Title: Recyclin-1 (RCY1) in Saccharomyces cerevisiae

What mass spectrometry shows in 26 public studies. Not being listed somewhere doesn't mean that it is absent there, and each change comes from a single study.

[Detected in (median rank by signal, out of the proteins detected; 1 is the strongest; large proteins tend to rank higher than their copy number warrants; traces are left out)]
- cultured cells  #2100 of 3900 (21 studies, middle half 1900 to 2600)

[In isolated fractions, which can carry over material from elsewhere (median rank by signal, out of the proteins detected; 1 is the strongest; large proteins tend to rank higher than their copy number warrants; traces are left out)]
- cultured cells, insoluble fraction  #740 of 3200 (1 study)
- cultured cells, crude membranes  #1000 of 3500 (1 study)

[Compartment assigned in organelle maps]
- Golgi apparatus (UniProt gives cytoplasm and bud neck)  yeast cells

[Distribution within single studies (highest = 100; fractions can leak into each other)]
- fractions of cultured cells: 24,000 g pellet 100, 12,000 g pellet 86, 6,000 g pellet 29, 78,000 g pellet 27, down to cytosol 3

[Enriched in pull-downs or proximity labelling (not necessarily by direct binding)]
- GFP-Sgt1 pull-down vs GFP alone, at 30 °C — anti-GFP pull-downs from Saccharomyces cerevisiae cells expressing GFP or GFP-Sgt1 — 4.3× (n=4)
- GFP-Sgt1 pull-down vs GFP alone, after heat shock at 42 °C for 30 min — anti-GFP pull-downs from Saccharomyces cerevisiae cells expressing GFP or GFP-Sgt1 — 4.8× (n=4)